== Library-matched metabolites in a pooled methanol extract of apple fruit (Malus domestica) ==

Apple fruits from a breeding-relevant germplasm collection were harvested at peak ripeness, cored, flash frozen, and extracted with methanol, peel and flesh together. Extracts from 199 fruits were combined into one pooled quality-control sample. The pool was analysed by reversed-phase liquid chromatography with positive electrospray tandem mass spectrometry, and compounds were named by matching fragment spectra to reference libraries.

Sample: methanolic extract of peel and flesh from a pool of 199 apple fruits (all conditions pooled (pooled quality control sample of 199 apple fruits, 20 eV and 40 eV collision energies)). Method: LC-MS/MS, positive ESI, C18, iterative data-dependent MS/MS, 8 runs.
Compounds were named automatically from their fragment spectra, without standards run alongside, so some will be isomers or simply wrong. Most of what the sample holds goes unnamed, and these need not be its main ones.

Molecule	Runs found in
Pantothenic acid	3/8
Adenine	2/8
Choline	2/8
Cytosine	2/8
Glutamic acid	2/8
Tryptophan	2/8

The matched compounds are common primary metabolites: amino acids (glutamic acid, tryptophan), nucleobases (adenine, cytosine), the vitamin pantothenic acid and the quaternary ammonium compound choline. Characteristic apple secondary metabolites such as phenolic acids, flavonoids and triterpenes are absent from this short list, which represents only a small, polar fraction of the fruit's chemistry. The runs are repeated analyses of a single pooled sample, so they reflect technical rather than fruit-to-fruit variation.